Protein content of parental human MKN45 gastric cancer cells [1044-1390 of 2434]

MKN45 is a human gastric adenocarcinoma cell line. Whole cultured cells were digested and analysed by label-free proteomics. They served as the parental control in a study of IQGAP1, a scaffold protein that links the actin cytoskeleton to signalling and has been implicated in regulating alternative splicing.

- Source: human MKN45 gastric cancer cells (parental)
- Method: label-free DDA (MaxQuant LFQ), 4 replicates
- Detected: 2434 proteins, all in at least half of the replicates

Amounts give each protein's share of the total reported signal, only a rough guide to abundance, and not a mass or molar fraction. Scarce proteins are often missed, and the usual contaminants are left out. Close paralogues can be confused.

| Symbol | Description | Share (ppm) | Detected in |
| --- | --- | --- | --- |
| TMED2 | Transmembrane emp24 domain-containing protein 2 | 110 | 4/4 |
| NAP1L4 | Nucleosome assembly protein 1-like 4 | 110 | 4/4 |
| CNN3 | Calponin-3 | 110 | 4/4 |
| KPNA6/KPNA5 | Importin subunit alpha-7 | 110 | 4/4 |
| GSPT1 | Eukaryotic peptide chain release factor GTP-binding subunit ERF3A | 110 | 4/4 |
| HNRNPF | Heterogeneous nuclear ribonucleoprotein F | 110 | 4/4 |
| TOMM22 | Mitochondrial import receptor subunit TOM22 homolog | 110 | 4/4 |
| EMC3 | ER membrane protein complex subunit 3 | 110 | 4/4 |
| PDXDC1 | Pyridoxal-dependent decarboxylase domain-containing protein 1 | 110 | 4/4 |
| CAPZA1 | F-actin-capping protein subunit alpha-1 | 110 | 4/4 |
| UBAP2 | Ubiquitin-associated protein 2 | 110 | 4/4 |
| EEF1E1 | Eukaryotic translation elongation factor 1 epsilon-1 | 110 | 4/4 |
| TRAM1 | Translocating chain-associated membrane protein 1 | 110 | 4/4 |
| PREB | Guanine nucleotide-exchange factor SEC12 | 110 | 4/4 |
| RPS15 | Small ribosomal subunit protein uS19 | 110 | 4/4 |
| AIP | AH receptor-interacting protein | 110 | 4/4 |
| NDUFA2 | NADH dehydrogenase [ubiquinone] 1 alpha subcomplex subunit 2 | 110 | 3/4 |
| LBR | Delta(14)-sterol reductase LBR | 110 | 4/4 |
| DHRS7B | Dehydrogenase/reductase SDR family member 7B | 110 | 4/4 |
| IGF2BP1 | Insulin-like growth factor 2 mRNA-binding protein 1 | 110 | 4/4 |
| SLC25A24 | Mitochondrial adenyl nucleotide antiporter SLC25A24 | 110 | 3/4 |
| COX7A2L | Cytochrome c oxidase subunit 7A2-like, mitochondrial | 110 | 4/4 |
| TACO1 | Translational activator of cytochrome c oxidase 1 | 110 | 4/4 |
| HARS1 | Histidine--tRNA ligase, cytoplasmic | 110 | 4/4 |
| SNX1 | Sorting nexin-1 | 110 | 4/4 |
| NUP155 | Nuclear pore complex protein Nup155 | 110 | 4/4 |
| EIF3I | Eukaryotic translation initiation factor 3 subunit I | 110 | 4/4 |
| CUL2 | Cullin-2 | 110 | 3/4 |
| TIMM23/TIMM23B | Mitochondrial import inner membrane translocase subunit Tim23 | 110 | 4/4 |
| CAPN1 | Calpain-1 catalytic subunit | 110 | 4/4 |
| ANO1 | Anoctamin-1 | 110 | 4/4 |
| SSR3 | Translocon-associated protein subunit gamma | 110 | 2/4 |
| DOCK7 | Dedicator of cytokinesis protein 7 | 110 | 4/4 |
| ABCF2 | ATP-binding cassette sub-family F member 2 | 110 | 4/4 |
| MIF | Macrophage migration inhibitory factor | 110 | 3/4 |
| AP2M1 | AP-2 complex subunit mu | 110 | 4/4 |
| AGFG1 | Arf-GAP domain and FG repeat-containing protein 1 | 110 | 4/4 |
| SORD | Sorbitol dehydrogenase | 110 | 4/4 |
| ARPC3 | Actin-related protein 2/3 complex subunit 3 | 110 | 4/4 |
| PEX11B | Peroxisomal membrane protein 11B | 110 | 3/4 |
| RANGAP1 | Ran GTPase-activating protein 1 | 110 | 3/4 |
| TXNDC12 | Thioredoxin domain-containing protein 12 | 100 | 4/4 |
| DDX21 | Nucleolar RNA helicase 2 | 100 | 4/4 |
| ATP5MJ | ATP synthase F(0) complex subunit j, mitochondrial | 100 | 4/4 |
| KLC2 | Kinesin light chain 2 | 100 | 4/4 |
| MRPS31 | Small ribosomal subunit protein mS31 | 100 | 4/4 |
| HSP90AB2P | Putative heat shock protein HSP 90-beta 2 | 100 | 4/4 |
| PGLS | 6-phosphogluconolactonase | 100 | 4/4 |
| ARSL | Arylsulfatase L | 100 | 4/4 |
| CSNK2A1/CSNK2A3 | Casein kinase II subunit alpha | 100 | 4/4 |
| PRPF19 | Pre-mRNA-processing factor 19 | 100 | 4/4 |
| MICU1 | Calcium uptake protein 1, mitochondrial | 100 | 3/4 |
| DNAJB12 | DnaJ homolog subfamily B member 12 | 100 | 4/4 |
| CAD | Multifunctional protein CAD | 100 | 4/4 |
| CBR1 | Carbonyl reductase [NADPH] 1 | 100 | 4/4 |
| DHX15 | ATP-dependent RNA helicase DHX15 | 100 | 4/4 |
| SLC16A3 | Monocarboxylate transporter 4 | 100 | 4/4 |
| HIBADH | 3-hydroxyisobutyrate dehydrogenase, mitochondrial | 100 | 4/4 |
| LRBA | Lipopolysaccharide-responsive and beige-like anchor protein | 100 | 4/4 |
| UFL1 | E3 UFM1-protein ligase 1 | 100 | 4/4 |
| CCDC6 | Coiled-coil domain-containing protein 6 | 100 | 4/4 |
| OSBP | Oxysterol-binding protein 1 | 100 | 4/4 |
| NFXL1 | NF-X1-type zinc finger protein NFXL1 | 100 | 4/4 |
| MISP | Mitotic interactor and substrate of PLK1 | 100 | 4/4 |
| NDUFA11 | NADH dehydrogenase [ubiquinone] 1 alpha subcomplex subunit 11 | 100 | 3/4 |
| ENTPD5 | Nucleoside diphosphate phosphatase ENTPD5 | 100 | 4/4 |
| TOMM34 | Mitochondrial import receptor subunit TOM34 | 100 | 4/4 |
| HK2 | Hexokinase-2 | 100 | 4/4 |
| MTCH1 | Mitochondrial carrier homolog 1 | 100 | 4/4 |
| MTX2 | Metaxin-2 | 100 | 3/4 |
| YWHAH | 14-3-3 protein eta | 100 | 4/4 |
| EPB41L1 | Band 4.1-like protein 1 | 99 | 4/4 |
| MAN1B1 | Endoplasmic reticulum mannosyl-oligosaccharide 1,2-alpha-mannosidase | 99 | 4/4 |
| GALNT2 | Polypeptide N-acetylgalactosaminyltransferase 2 | 99 | 3/4 |
| PALLD | Palladin | 99 | 4/4 |
| AARS1 | Alanine--tRNA ligase, cytoplasmic | 98 | 4/4 |
| PYCR2 | Pyrroline-5-carboxylate reductase 2 | 98 | 4/4 |
| RHOG | Rho-related GTP-binding protein RhoG | 98 | 4/4 |
| ST14 | Suppressor of tumorigenicity 14 protein | 98 | 4/4 |
| HK1 | Hexokinase-1 | 98 | 4/4 |
| UGT8 | 2-hydroxyacylsphingosine 1-beta-galactosyltransferase | 97 | 4/4 |
| MAP2K2 | Dual specificity mitogen-activated protein kinase kinase 2 | 97 | 4/4 |
| TUBB6 | Tubulin beta-6 chain | 97 | 4/4 |
| STAT1 | Signal transducer and activator of transcription 1-alpha/beta | 97 | 4/4 |
| API5 | Apoptosis inhibitor 5 | 97 | 4/4 |
| PSMC2 | 26S proteasome regulatory subunit 7 | 97 | 4/4 |
| TOR4A | Torsin-4A | 97 | 4/4 |
| DNAJA3 | DnaJ homolog subfamily A member 3, mitochondrial | 97 | 3/4 |
| STARD10 | START domain-containing protein 10 | 96 | 4/4 |
| AHNAK2 | Protein AHNAK2 | 96 | 4/4 |
| PSMA5 | Proteasome subunit alpha type-5 | 96 | 4/4 |
| CTSD | Cathepsin D | 96 | 4/4 |
| EPCAM | Epithelial cell adhesion molecule | 95 | 3/4 |
| FNDC3B | Fibronectin type III domain-containing protein 3B | 95 | 3/4 |
| GOSR1 | Golgi SNAP receptor complex member 1 | 95 | 3/4 |
| H2AC14/H2AC12/H2AJ/… | Histone H2A type 1-J | 95 | 4/4 |
| MCCC1 | Methylcrotonoyl-CoA carboxylase subunit alpha, mitochondrial | 95 | 4/4 |
| FAM120A | Constitutive coactivator of PPAR-gamma-like protein 1 | 95 | 3/4 |
| ATP6V0A1 | V-type proton ATPase 116 kDa subunit a 1 | 95 | 3/4 |
| SARG | Specifically androgen-regulated gene protein | 95 | 4/4 |
| AIMP2 | Aminoacyl tRNA synthase complex-interacting multifunctional protein 2 | 95 | 4/4 |
| PSMA6 | Proteasome subunit alpha type-6 | 94 | 4/4 |
| PLXNB2 | Plexin-B2 | 94 | 4/4 |
| RAB34 | Ras-related protein Rab-34 | 94 | 4/4 |
| AKAP1 | A-kinase anchor protein 1, mitochondrial | 94 | 3/4 |
| SLC25A19 | Mitochondrial thiamine pyrophosphate carrier | 94 | 3/4 |
| COX11 | Cytochrome c oxidase assembly protein COX11, mitochondrial | 94 | 3/4 |
| NIPSNAP1 | Protein NipSnap homolog 1 | 94 | 4/4 |
| SCARB1 | Scavenger receptor class B member 1 | 94 | 4/4 |
| CORO1B | Coronin-1B | 94 | 4/4 |
| PCNP | PEST proteolytic signal-containing nuclear protein | 94 | 4/4 |
| RBM39 | RNA-binding protein 39 | 94 | 4/4 |
| NDUFA7 | NADH dehydrogenase [ubiquinone] 1 alpha subcomplex subunit 7 | 94 | 4/4 |
| SYAP1 | Synapse-associated protein 1 | 94 | 4/4 |
| HIGD1A | HIG1 domain family member 1A, mitochondrial | 93 | 3/4 |
| SNRPD1 | Small nuclear ribonucleoprotein Sm D1 | 93 | 4/4 |
| FLOT2 | Flotillin-2 | 93 | 4/4 |
| FBL | rRNA 2'-O-methyltransferase fibrillarin | 93 | 4/4 |
| ABHD11 | sn-1-specific diacylglycerol lipase ABHD11 | 93 | 4/4 |
| PSMD12 | 26S proteasome non-ATPase regulatory subunit 12 | 93 | 4/4 |
| SDF2L1 | Stromal cell-derived factor 2-like protein 1 | 93 | 4/4 |
| CANT1 | Soluble calcium-activated nucleotidase 1 | 93 | 3/4 |
| UBAC2 | Ubiquitin-associated domain-containing protein 2 | 93 | 3/4 |
| PSMD8 | 26S proteasome non-ATPase regulatory subunit 8 | 93 | 3/4 |
| MTHFD1L | Monofunctional C1-tetrahydrofolate synthase, mitochondrial | 92 | 4/4 |
| CAPNS1 | Calpain small subunit 1 | 92 | 4/4 |
| ETFDH | Electron transfer flavoprotein-ubiquinone oxidoreductase, mitochondrial | 92 | 3/4 |
| HINT1 | Adenosine 5'-monophosphoramidase HINT1 | 92 | 4/4 |
| SNX6 | Sorting nexin-6 | 92 | 4/4 |
| FERMT1 | Fermitin family homolog 1 | 92 | 4/4 |
| TRMT10C | tRNA methyltransferase 10 homolog C | 92 | 4/4 |
| ASNS | Asparagine synthetase [glutamine-hydrolyzing] | 92 | 4/4 |
| COX20 | Cytochrome c oxidase assembly protein COX20, mitochondrial | 91 | 4/4 |
| PSMD7 | 26S proteasome non-ATPase regulatory subunit 7 | 91 | 4/4 |
| DPYSL2 | Dihydropyrimidinase-related protein 2 | 91 | 4/4 |
| G6PD | Glucose-6-phosphate 1-dehydrogenase | 91 | 4/4 |
| PFDN6 | Prefoldin subunit 6 | 91 | 4/4 |
| TXN | Thioredoxin | 90 | 4/4 |
| SRSF7 | Serine/arginine-rich splicing factor 7 | 90 | 4/4 |
| NHERF1 | Na(+)/H(+) exchange regulatory cofactor NHE-RF1 | 90 | 4/4 |
| SCARB2 | Lysosome membrane protein 2 | 90 | 3/4 |
| OXA1L | Mitochondrial inner membrane protein OXA1L | 90 | 4/4 |
| SUMF2 | Inactive C-alpha-formylglycine-generating enzyme 2 | 90 | 4/4 |
| RIPK1 | Receptor-interacting serine/threonine-protein kinase 1 | 90 | 4/4 |
| PPP2R5D | Serine/threonine-protein phosphatase 2A 56 kDa regulatory subunit delta isoform | 90 | 3/4 |
| ITGB6 | Integrin beta-6 | 89 | 4/4 |
| EIF5 | Eukaryotic translation initiation factor 5 | 89 | 4/4 |
| HSPH1 | Heat shock protein 105 kDa | 89 | 4/4 |
| NDUFB3 | NADH dehydrogenase [ubiquinone] 1 beta subcomplex subunit 3 | 89 | 4/4 |
| FKBP8 | Peptidyl-prolyl cis-trans isomerase FKBP8 | 89 | 3/4 |
| EIF3M | Eukaryotic translation initiation factor 3 subunit M | 89 | 4/4 |
| DNAJC9 | DnaJ homolog subfamily C member 9 | 89 | 4/4 |
| ARHGEF16 | Rho guanine nucleotide exchange factor 16 | 89 | 4/4 |
| PABPC4 | Polyadenylate-binding protein 4 | 89 | 4/4 |
| SPCS3 | Signal peptidase complex subunit 3 | 88 | 2/4 |
| TUBG1/TUBG2 | Tubulin gamma-1 chain | 88 | 4/4 |
| ORMDL2/ORMDL1 | ORM1-like protein 2 | 88 | 4/4 |
| GSTK1 | Glutathione S-transferase kappa 1 | 88 | 4/4 |
| LARP1 | La-related protein 1 | 88 | 4/4 |
| STIM1 | Stromal interaction molecule 1 | 88 | 4/4 |
| PPP1R13L | RelA-associated inhibitor | 88 | 4/4 |
| GLS | Glutaminase kidney isoform, mitochondrial | 88 | 4/4 |
| EPS8L3 | Epidermal growth factor receptor kinase substrate 8-like protein 3 | 88 | 3/4 |
| PSMC6 | 26S proteasome regulatory subunit 10B | 88 | 4/4 |
| ABHD10 | Palmitoyl-protein thioesterase ABHD10, mitochondrial | 88 | 4/4 |
| FAHD1 | Oxaloacetate tautomerase FAHD1, mitochondrial | 88 | 4/4 |
| CHDH | Choline dehydrogenase, mitochondrial | 88 | 3/4 |
| PPP1CB | Serine/threonine-protein phosphatase PP1-beta catalytic subunit | 88 | 4/4 |
| RTN3 | Reticulon-3 | 87 | 2/4 |
| U2AF2 | Splicing factor U2AF 65 kDa subunit | 87 | 4/4 |
| PIGT | GPI-anchor transamidase component PIGT | 87 | 3/4 |
| SPINT1 | Kunitz-type protease inhibitor 1 | 87 | 4/4 |
| ADGRG1 | Adhesion G-protein coupled receptor G1 | 87 | 3/4 |
| SNAP23 | Synaptosomal-associated protein 23 | 87 | 4/4 |
| MRPS28 | Small ribosomal subunit protein bS1m | 87 | 4/4 |
| IDH3G | Isocitrate dehydrogenase [NAD] subunit gamma, mitochondrial | 86 | 4/4 |
| NMT1 | Glycylpeptide N-tetradecanoyltransferase 1 | 86 | 4/4 |
| G3BP2 | Ras GTPase-activating protein-binding protein 2 | 86 | 4/4 |
| SUPT16H | FACT complex subunit SPT16 | 86 | 4/4 |
| SLC35A4 | SLC35A4 upstream open reading frame protein | 86 | 4/4 |
| ANKLE2 | Ankyrin repeat and LEM domain-containing protein 2 | 86 | 4/4 |
| LAMC2 | Laminin subunit gamma-2 | 86 | 4/4 |
| TMEM126A | Transmembrane protein 126A | 86 | 3/4 |
| SUGT1 | Protein SGT1 homolog | 86 | 4/4 |
| NCAPD2 | Condensin complex subunit 1 | 85 | 4/4 |
| ITPA | Inosine triphosphate pyrophosphatase | 85 | 4/4 |
| HNRNPD | Heterogeneous nuclear ribonucleoprotein D | 85 | 4/4 |
| UBE2L3 | Ubiquitin-conjugating enzyme E2 L3 | 85 | 3/4 |
| PSPH | Phosphoserine phosphatase | 85 | 4/4 |
| PTPN23 | Tyrosine-protein phosphatase non-receptor type 23 | 85 | 4/4 |
| EHHADH | Peroxisomal bifunctional enzyme | 84 | 4/4 |
| MFF | Mitochondrial fission factor | 84 | 3/4 |
| PSMD4 | 26S proteasome non-ATPase regulatory subunit 4 | 84 | 4/4 |
| PSMD1 | 26S proteasome non-ATPase regulatory subunit 1 | 84 | 4/4 |
| RAB13 | Ras-related protein Rab-13 | 84 | 3/4 |
| ABHD16A | Phosphatidylserine lipase ABHD16A | 84 | 3/4 |
| S100A6 | Protein S100-A6 | 84 | 4/4 |
| DHODH | Dihydroorotate dehydrogenase (quinone), mitochondrial | 84 | 4/4 |
| NDUFS6 | NADH dehydrogenase [ubiquinone] iron-sulfur protein 6, mitochondrial | 84 | 3/4 |
| ATP6V1B2 | V-type proton ATPase subunit B, brain isoform | 84 | 4/4 |
| FUBP3 | Far upstream element-binding protein 3 | 83 | 4/4 |
| TNKS1BP1 | 182 kDa tankyrase-1-binding protein | 83 | 4/4 |
| ZDHHC5 | Palmitoyltransferase ZDHHC5 | 83 | 4/4 |
| MRPL45 | Large ribosomal subunit protein mL45 | 83 | 3/4 |
| IPO4 | Importin-4 | 83 | 4/4 |
| ETHE1 | Persulfide dioxygenase ETHE1, mitochondrial | 83 | 4/4 |
| NDUFS7 | NADH dehydrogenase [ubiquinone] iron-sulfur protein 7, mitochondrial | 83 | 4/4 |
| S100A14 | Protein S100-A14 | 82 | 3/4 |
| EIF3F | Eukaryotic translation initiation factor 3 subunit F | 82 | 4/4 |
| CIT | Citron Rho-interacting kinase | 82 | 4/4 |
| ADAM10 | Disintegrin and metalloproteinase domain-containing protein 10 | 82 | 4/4 |
| SAR1B | Small COPII coat GTPase SAR1B | 82 | 4/4 |
| STX7 | Syntaxin-7 | 82 | 3/4 |
| DNAJC8 | DnaJ homolog subfamily C member 8 | 81 | 4/4 |
| SUPV3L1 | ATP-dependent RNA helicase SUPV3L1, mitochondrial | 81 | 4/4 |
| RPA1 | Replication protein A 70 kDa DNA-binding subunit | 81 | 3/4 |
| ANLN | Anillin | 81 | 4/4 |
| MRPL38 | Large ribosomal subunit protein mL38 | 81 | 4/4 |
| TMEM263 | Transmembrane protein 263 | 81 | 4/4 |
| BOLA2 | BolA-like protein 2 | 81 | 4/4 |
| CSRP1 | Cysteine and glycine-rich protein 1 | 81 | 4/4 |
| LGR4 | Leucine-rich repeat-containing G-protein coupled receptor 4 | 80 | 3/4 |
| STEAP2 | Metalloreductase STEAP2 | 80 | 4/4 |
| SEC11C | Signal peptidase complex catalytic subunit SEC11C | 80 | 4/4 |
| MACROH2A1 | Core histone macro-H2A.1 | 80 | 4/4 |
| TCOF1 | Treacle protein | 80 | 3/4 |
| CHLSN | Protein cholesin | 80 | 4/4 |
| BID | BH3-interacting domain death agonist | 80 | 4/4 |
| IST1 | IST1 homolog | 80 | 4/4 |
| AP1M2 | AP-1 complex subunit mu-2 | 80 | 4/4 |
| PACSIN2 | Protein kinase C and casein kinase substrate in neurons protein 2 | 80 | 4/4 |
| ZC3HAV1 | Zinc finger CCCH-type antiviral protein 1 | 80 | 4/4 |
| CYP4F11 | Cytochrome P450 4F11 | 79 | 4/4 |
| SDC4 | Syndecan-4 | 79 | 4/4 |
| MRPL1 | Large ribosomal subunit protein uL1m | 79 | 3/4 |
| LRRC47 | Leucine-rich repeat-containing protein 47 | 79 | 4/4 |
| PSMA4 | Proteasome subunit alpha type-4 | 79 | 4/4 |
| MRPL14 | Large ribosomal subunit protein uL14m | 79 | 3/4 |
| PICALM | Phosphatidylinositol-binding clathrin assembly protein | 79 | 4/4 |
| OXSR1 | Serine/threonine-protein kinase OSR1 | 79 | 4/4 |
| FNDC3A | Fibronectin type-III domain-containing protein 3A | 79 | 4/4 |
| PSMB1 | Proteasome subunit beta type-1 | 79 | 4/4 |
| DSTN | Destrin | 78 | 3/4 |
| PKP3 | Plakophilin-3 | 78 | 4/4 |
| ECSIT | Evolutionarily conserved signaling intermediate in Toll pathway, mitochondrial | 78 | 3/4 |
| UBE2M | NEDD8-conjugating enzyme Ubc12 | 78 | 3/4 |
| ANXA3 | Annexin A3 | 78 | 4/4 |
| PRXL2A | Peroxiredoxin-like 2A | 78 | 4/4 |
| MICU2 | Calcium uptake protein 2, mitochondrial | 77 | 3/4 |
| RPL36AL/RPL36A | Ribosomal protein eL42-like | 77 | 3/4 |
| EIF4E | Eukaryotic translation initiation factor 4E | 77 | 4/4 |
| LAMTOR3 | Ragulator complex protein LAMTOR3 | 77 | 3/4 |
| TMEM14C | Transmembrane protein 14C | 77 | 3/4 |
| ARMC1 | Armadillo repeat-containing protein 1 | 77 | 3/4 |
| MARCKSL1 | MARCKS-related protein | 77 | 4/4 |
| STX5 | Syntaxin-5 | 76 | 3/4 |
| PSMC1 | 26S proteasome regulatory subunit 4 | 76 | 4/4 |
| NUP88 | Nuclear pore complex protein Nup88 | 76 | 4/4 |
| KIF4A | Chromosome-associated kinesin KIF4A | 76 | 4/4 |
| CRTAP | Cartilage-associated protein | 76 | 4/4 |
| TMX3 | Protein disulfide-isomerase TMX3 | 75 | 4/4 |
| DYNC1LI1 | Cytoplasmic dynein 1 light intermediate chain 1 | 75 | 4/4 |
| EML4 | Echinoderm microtubule-associated protein-like 4 | 75 | 4/4 |
| UBE2V1 | Ubiquitin-conjugating enzyme E2 variant 1 | 75 | 4/4 |
| EMC8 | ER membrane protein complex subunit 8 | 74 | 4/4 |
| TMEM214 | Transmembrane protein 214 | 74 | 4/4 |
| ERAP1 | Endoplasmic reticulum aminopeptidase 1 | 74 | 4/4 |
| LACTB | Serine beta-lactamase-like protein LACTB, mitochondrial | 74 | 3/4 |
| ABI1 | Abl interactor 1 | 74 | 4/4 |
| SCAMP1 | Secretory carrier-associated membrane protein 1 | 74 | 4/4 |
| TPM4 | Tropomyosin alpha-4 chain | 74 | 4/4 |
| OTUB1 | Ubiquitin thioesterase OTUB1 | 74 | 4/4 |
| PPP1CC | Serine/threonine-protein phosphatase PP1-gamma catalytic subunit | 73 | 4/4 |
| PEX3 | Peroxisomal biogenesis factor 3 | 73 | 3/4 |
| GBF1 | Golgi-specific brefeldin A-resistance guanine nucleotide exchange factor 1 | 73 | 3/4 |
| GALNT3 | Polypeptide N-acetylgalactosaminyltransferase 3 | 73 | 3/4 |
| JAGN1 | Protein jagunal homolog 1 | 73 | 4/4 |
| PSMA1 | Proteasome subunit alpha type-1 | 73 | 4/4 |
| PON3 | Serum paraoxonase/lactonase 3 | 73 | 4/4 |
| PRC1 | Protein regulator of cytokinesis 1 | 73 | 4/4 |
| MRPL16 | Large ribosomal subunit protein uL16m | 73 | 4/4 |
| SRP14 | Signal recognition particle 14 kDa protein | 73 | 3/4 |
| CSNK1G3/CSNK1G2 | Casein kinase I isoform gamma-3 | 73 | 4/4 |
| PAFAH1B1 | Platelet-activating factor acetylhydrolase IB subunit beta | 72 | 4/4 |
| FLII | Protein flightless-1 homolog | 72 | 4/4 |
| SCYL2 | SCY1-like protein 2 | 72 | 4/4 |
| RPL19 | Large ribosomal subunit protein eL19 | 72 | 4/4 |
| PQBP1 | Polyglutamine-binding protein 1 | 72 | 4/4 |
| NSUN2 | RNA cytosine C(5)-methyltransferase NSUN2 | 72 | 4/4 |
| TMEM256 | Transmembrane protein 256 | 72 | 4/4 |
| UFC1 | Ubiquitin-fold modifier-conjugating enzyme 1 | 72 | 3/4 |
| COL17A1 | Collagen alpha-1(XVII) chain | 72 | 4/4 |
| KHSRP | Far upstream element-binding protein 2 | 72 | 4/4 |
| LEMD2 | LEM domain-containing protein 2 | 71 | 4/4 |
| VKORC1L1 | Vitamin K epoxide reductase complex subunit 1-like protein 1 | 71 | 4/4 |
| RDH14 | Retinol dehydrogenase 14 | 71 | 3/4 |
| PIGG | GPI ethanolamine phosphate transferase 2, catalytic subunit | 71 | 3/4 |
| PSMC3 | 26S proteasome regulatory subunit 6A | 71 | 4/4 |
| IARS2 | Isoleucine--tRNA ligase, mitochondrial | 71 | 4/4 |
| DYNC1I2 | Cytoplasmic dynein 1 intermediate chain 2 | 71 | 4/4 |
| UFM1 | Ubiquitin-fold modifier 1 | 71 | 3/4 |
| SIGMAR1 | Sigma non-opioid intracellular receptor 1 | 71 | 3/4 |
| SLC38A1 | Sodium-coupled neutral amino acid symporter 1 | 71 | 4/4 |
| BUB3 | Mitotic checkpoint protein BUB3 | 71 | 4/4 |
| DPCD | Protein DPCD | 71 | 4/4 |
| CMPK1 | UMP-CMP kinase | 70 | 4/4 |
| BCS1L | Mitochondrial chaperone BCS1 | 70 | 3/4 |
| ARMCX3 | Armadillo repeat-containing X-linked protein 3 | 70 | 4/4 |
| SF1 | Splicing factor 1 | 70 | 4/4 |
| TNFAIP2 | Tumor necrosis factor alpha-induced protein 2 | 70 | 4/4 |
| PTDSS1 | Phosphatidylserine synthase 1 | 70 | 3/4 |
| PSMD13 | 26S proteasome non-ATPase regulatory subunit 13 | 70 | 4/4 |
| MRPL11 | Large ribosomal subunit protein uL11m | 70 | 3/4 |
| MOB1A | MOB kinase activator 1A | 70 | 4/4 |
| PMPCB | Mitochondrial-processing peptidase subunit beta | 69 | 4/4 |
| AGPAT5 | 1-acyl-sn-glycerol-3-phosphate acyltransferase epsilon | 69 | 4/4 |
| NONO | Non-POU domain-containing octamer-binding protein | 69 | 4/4 |
| CEMIP2 | Cell surface hyaluronidase CEMIP2 | 69 | 4/4 |
| CLCC1 | Chloride channel CLIC-like protein 1 | 69 | 4/4 |
| APP | Amyloid-beta precursor protein | 69 | 3/4 |
| SLC30A7 | Zinc transporter 7 | 69 | 3/4 |
| HMGA2 | High mobility group protein HMGI-C | 69 | 4/4 |
| RMDN3 | Regulator of microtubule dynamics protein 3 | 69 | 3/4 |
| TXLNA | Alpha-taxilin | 69 | 4/4 |
| DNAAF5 | Dynein axonemal assembly factor 5 | 68 | 4/4 |
| MRPL41 | Large ribosomal subunit protein mL41 | 68 | 3/4 |
| KIAA2013 | Uncharacterized protein KIAA2013 | 68 | 3/4 |
| RAB35 | Ras-related protein Rab-35 | 68 | 3/4 |
| KPNA3 | Importin subunit alpha-4 | 68 | 4/4 |
| SYNGR2 | Synaptogyrin-2 | 68 | 4/4 |
| DNAJC2 | DnaJ homolog subfamily C member 2 | 68 | 4/4 |
| DHX30 | ATP-dependent RNA helicase DHX30 | 68 | 4/4 |
| TFG | Protein TFG | 68 | 3/4 |
| SCYL1 | N-terminal kinase-like protein | 68 | 4/4 |
| TJP1 | Tight junction protein 1 | 68 | 4/4 |
| IQGAP2 | Ras GTPase-activating-like protein IQGAP2 | 67 | 4/4 |
| DERL2 | Derlin-2 | 67 | 3/4 |
| IMPDH2 | Inosine-5'-monophosphate dehydrogenase 2 | 67 | 4/4 |
| SCAMP2 | Secretory carrier-associated membrane protein 2 | 67 | 3/4 |
| PGAM1 | Phosphoglycerate mutase 1 | 67 | 4/4 |
| NPLOC4 | Nuclear protein localization protein 4 homolog | 67 | 4/4 |
| STAM | Signal transducing adapter molecule 1 | 67 | 3/4 |
| GOLM2 | Protein GOLM2 | 67 | 3/4 |
| UBA5 | Ubiquitin-like modifier-activating enzyme 5 | 67 | 4/4 |
| CD81 | CD81 antigen | 67 | 4/4 |
| SCRIB | Protein scribble homolog | 67 | 4/4 |
| TMEM230 | Transmembrane protein 230 | 66 | 4/4 |